# Equus caballus PRXL2A (Peroxiredoxin-like 2A)

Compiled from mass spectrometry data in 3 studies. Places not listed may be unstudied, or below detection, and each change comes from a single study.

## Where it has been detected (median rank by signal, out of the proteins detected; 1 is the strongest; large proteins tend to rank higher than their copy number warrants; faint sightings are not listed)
* endometrium  no. 190 of 2000 (1 study)
* myofibroblasts  no. 460 of 3200 (1 study)
* superficial digital flexor tendon  no. 1500 of 4600 (1 study)
* common digital extensor tendon  no. 1400 of 3800 (1 study)
* deep digital flexor tendon  no. 1700 of 3900 (1 study)